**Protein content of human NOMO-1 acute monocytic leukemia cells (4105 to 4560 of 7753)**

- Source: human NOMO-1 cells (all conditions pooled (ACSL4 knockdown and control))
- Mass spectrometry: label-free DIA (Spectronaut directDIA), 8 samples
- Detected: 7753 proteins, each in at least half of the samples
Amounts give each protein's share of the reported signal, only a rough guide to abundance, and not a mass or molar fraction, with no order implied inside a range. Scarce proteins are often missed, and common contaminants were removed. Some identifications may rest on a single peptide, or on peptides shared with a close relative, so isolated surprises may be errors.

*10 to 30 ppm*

- AAR2
- ABCC1
- ABHD12
- ABI2
- ABT1
- ACSL4
- ACSS2
- ADAM17
- ADAM9
- ADPGK
- AFDN
- AGRN
- AIF1
- AIG1
- AKAP8
- AKT2
- ANKEF1
- ANKLE2
- ANXA3
- ANXA6
- ARHGAP30
- ARL14EP
- ARMC10
- ARRDC1
- ATAD3B
- ATAD5
- ATF6B
- ATF7IP
- ATP2C1
- ATP6V0A2
- ATPAF2
- ATR
- ATXN3
- ATXN7L3
- B3GLCT
- B3GNT8
- B4GAT1
- BAG1
- BAP1
- BCL7C
- BRD2
- BRIP1
- BST1
- C17orf75
- C19orf47
- C5orf22
- CAPNS1
- CAST
- CBX8
- CC2D1A
- CCDC127
- CCNH
- CD33
- CD55
- CD68
- CD93
- CDK13
- CDK19
- CHCHD4
- CHCHD6
- CHEK2
- CHMP2B
- CHST12
- CIZ1
- CLIC4
- CLK1
- CMTM6
- CMTR1
- CNOT6L
- COG1
- COG5
- COG6
- COIL
- COMMD10
- COMMD5
- COX19
- COX7B
- CRADD
- CXorf38
- CYB5B
- CYP1B1
- CYTH2
- DAXX
- DCAF12
- DCAF16
- DCAF5
- DCHS2
- DCTN6
- DDA1
- DDB2
- DDX56
- DECR2
- DENND2D
- DGKE
- DHDDS
- DIAPH2
- DICER1
- DNTTIP1
- DPY19L3
- DTX3L
- DYNLT1
- E2F3
- EARS2
- EEA1
- EEF2K
- EFR3A
- EGLN1
- EHMT2
- ELOVL1
- ELP6
- ENSEMBL:ENSBTAP00000014147, taurus) 12 kDa protein
- ERCC3
- ERCC5
- ERCC6L
- EXOC1
- EXOC6
- EXOC7
- EXOC8
- F13A1
- FAM114A2
- FAM210A
- FANCL
- FBXL20
- FCER1G
- FHIT
- FKBP15
- FTSJ1
- GABARAPL1
- GAPDHS
- GAS7
- GCAT
- GDAP2
- GIPC1
- GLE1
- GLTP
- GMIP
- GNL3L
- GNPNAT1
- GNPTG
- GOSR2
- GPALPP1
- GPAT3
- GPATCH2
- GPC4
- GPR162
- GRPEL2
- GSDMA
- GTF2E1
- GTF2H2
- GTF2H4
- GUF1
- HAAO
- HDAC3
- HDHD3
- HEATR5B
- HERC3
- HGSNAT
- HHLA2
- HIKESHI
- HIRA
- HLA-DRA
- HNRNPCL3/HNRNPCL1/HNRNPCL4
- HS1BP3
- HSD17B7
- HSH2D
- HSP90AA5P
- IAH1
- ING5
- INPP4A
- INTS12
- IPO11
- IRGQ
- KIF20A
- KIRREL3-AS3
- KRT18
- LCTL
- LIN7C
- LRSAM1
- LSM5
- LTB4R
- LZIC
- MAN1A2
- MANBA
- MAP2K6
- MAP3K20
- MAP3K4
- MAPK9
- MARS2
- MAU2
- MBD1
- MCL1
- MCM10
- MCM3AP
- MECR
- MED18
- MED24
- MED6
- MEN1
- METTL2B
- MFSD5
- MIER1
- MIS18A
- MKKS
- MKRN2
- MLF2
- MON1B
- MPHOSPH10
- MPLKIP
- MRPL32
- MRPL51
- MT-ND1
- MT-ND3
- MTERF1
- MTERF3
- MTOR
- MTRES1
- MZT2B
- NAA20
- NAA40
- NAT14
- NAXD
- NBAS
- NCF2
- NCKAP1
- NCOR2
- NDC80
- NDRG2
- NDUFA5
- NDUFAF5
- NFATC2IP
- NFX1
- NIBAN1
- NKAP
- NKIRAS2
- NME7
- NOA1
- NOM1
- NPEPL1
- NR2C2
- NSD2
- NSMCE4A
- NT5C3A
- NUDT12
- NUDT15
- NUDT4B
- NUP62
- NUSAP1
- OBI1
- OCM2/OCM
- OXNAD1
- PAIP2
- PAQR7
- PARP14
- PCIF1
- PDZD8
- PEX1
- PFDN4
- PFKM
- PGS1
- PHRF1
- PIAS2
- PIGU
- PIK3AP1
- PIKFYVE
- PITRM1
- PLA2G15
- PLAA
- PLCB2
- PLCB3
- PLSCR1
- PMS2P11
- PNISR
- PNMT
- POLG2
- POLR1D
- POLR3E
- PPFIBP1
- PPFIBP2
- PPIE
- PPOX
- PPP1R2
- PPP1R9B
- PPP3CC
- PPT2
- PRELID1
- PRMT7
- PRORP
- PSAP
- PSD4
- PTBP2
- PTCD1
- PTK2
- PTPMT1
- PYGB
- Q6ZUT4, Putative uncharacterized protein FLJ43343
- QSOX1
- RAB2B
- RAB37
- RABAC1
- RABEPK
- RABGAP1L
- RABGEF1
- RACGAP1
- RAD1
- RALBP1
- RANBP10
- RAP2C
- RASAL3
- RBIS
- RBKS
- RBM15B
- RBM28
- RBM6
- RECQL5
- RET
- RETREG3
- RFX1
- RGS19
- RIMOC1
- RING1
- RNF114
- RNF138
- RNF214
- RPUSD2
- RRAS
- RRP36
- RRS1
- RSRC2
- SCARB2
- SCO2
- SCRN2
- SDHD
- SEC22A
- SEC24D
- SELENON
- SENP1
- SEPSECS
- SETX
- SFXN3
- SGF29
- SHTN1
- SIL1
- SIRPA
- SLC17A5
- SLC20A1
- SLC35A2
- SLC35E1
- SLC38A2
- SLC38A5
- SLC40A1
- SLC5A6
- SMG7
- SMG8
- SNX15
- SNX30
- SNX4
- SOD2
- SP3
- SPG7
- SPNS1
- SPP2
- SRFBP1
- SRGAP2
- SSU72
- STAG1
- STAG2
- STAP1
- STAT2
- STEAP3
- STK11IP
- STRN3
- STX18
- SUGP1
- SUV39H1
- SYS1
- TAF12
- TAF2
- TAF6
- TAF7
- TAX1BP3
- TBP
- TCF25
- TGOLN2
- TGS1
- THADA
- TKTL1
- TLK2
- TMEM179B
- TMEM245
- TMEM41B
- TOP3A
- TOR1AIP2
- TOR2A
- TOX4
- TRADD
- TRAF2
- TRAPPC8
- TRAPPC9
- TRIM26
- TRIM5
- TRIO
- TRIP4
- TRMT5
- TRUB1
- TSEN34
- TTK
- TUSC2
- TUT4
- TXNIP
- TXNL4A
- TYMP
- UBE2D4
- UBE2Q1
- UBL4A
- UBXN6
- UCK1
- UFSP2
- UHRF2
- UNC119
- USP32
- USP36
- USP48
- USP8
- UTP15
- UVRAG
- VAPB
- VPS36
- VPS39
- VPS50
- VPS8
- WDR41
- WDR55
- WDR74
- WNK2
- XPO6
- XXYLT1
- XYLT1
- YEATS2
- YIF1B
- YPEL5
- YTHDC2
- ZBTB7A
- ZC3H12D
- ZC3H7A
- ZC3H7B
- ZCCHC9
- ZFAND6
- ZGPAT
- ZMYND8
- ZNF10
- ZNF330
- ZNF346
- ZNF384
- ZNF428
- ZNF592
- ZNF787